KRAS GTPase KRas isoform X2 in Sus scrofa

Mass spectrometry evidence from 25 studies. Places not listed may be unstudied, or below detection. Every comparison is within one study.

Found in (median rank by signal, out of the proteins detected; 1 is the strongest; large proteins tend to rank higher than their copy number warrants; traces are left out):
  granulosa cells [#740 of 4300 (1 study)]
  pancreatic ductal organoids [#1300 of 8300 (1 study)]
  pituitary gland [#1200 of 6400 (1 study)]
  cecum [#920 of 3500 (1 study)]
  fermented sausage (Sus scrofa with Lactococcus lactis) [#690 of 1900 (1 study)]
  pancreas [#1400 of 6500 (2 studies, 1300 to 1500)]
  kidney [#1100 of 3300 (1 study)]
  jejunum [#1100 of 3500 (1 study)]
  left atrium [#1400 of 5200 (1 study)]
  right atrium [#1500 of 5200 (1 study)]
  lung [#1400 of 4600 (1 study)]
  proximal colon [#1300 of 3500 (1 study)]
  right ventricle [#1600 of 5000 (1 study)]
  lung upper lobe [#1200 of 2900 (1 study)]
  lung lower lobe [#1300 of 3200 (1 study)]
  longissimus dorsi muscle [#1700 of 5100 (1 study)]
  left ventricle [#1700 of 5000 (1 study)]
  glomerulus [#880 of 1400 (1 study)]
  airway leukocytes [#1300 of 2400 (1 study)]
  lung [#1700 of 4200 (2 studies, 1200 to 2200)]
  distal colon [#1500 of 3200 (1 study)]
  duodenum [#1600 of 3500 (1 study)]
  ileum [#1600 of 3300 (1 study)]
  endometrium [#2000 of 5100 (1 study)]
  caudate nucleus [#2100 of 5100 (1 study)]
  liver [#2300 of 5600 (1 study)]
  stomach fundus [#1500 of 2400 (1 study)]
  cerebral cortex [#2200 of 4600 (1 study)]
  skeletal muscle [#1900 of 3000 (1 study)]
  anterior pituitary cells [#2800 of 6400 (1 study)]

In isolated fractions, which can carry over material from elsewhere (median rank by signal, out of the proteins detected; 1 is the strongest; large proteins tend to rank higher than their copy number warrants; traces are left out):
  gastric parietal cells, tubulovesicles [#130 of 2400 (1 study)]
  gastric parietal cells, stimulation-associated vesicles [#170 of 2400 (1 study)]
  seminal plasma, extracellular vesicles [#160 of 1500 (4 studies, 64 to 210)]

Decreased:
  longissimus dorsi muscle of large-body Lijiang pigs | 6 months vs 0 months old, large-body Lijiang pigs | 2× (n=3)
  longissimus dorsi muscle of small-body Lijiang pigs | 6 months vs 0 months old, small-body Lijiang pigs | 1.7× (n=3)